## Myosin light chain kinase, smooth muscle (BV898_04182) in Hypsibius exemplaris

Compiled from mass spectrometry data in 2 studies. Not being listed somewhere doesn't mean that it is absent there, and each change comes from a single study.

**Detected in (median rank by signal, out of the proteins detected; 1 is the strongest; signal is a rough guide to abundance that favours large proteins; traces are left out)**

- whole organism | #930 of 2700 (1 study)
- whole body | #1300 of 2000 (1 study)

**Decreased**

- whole adult Hypsibius exemplaris tardigrades; 500 Gy gamma irradiation with 18 h recovery vs untreated: 2.4x (n=3)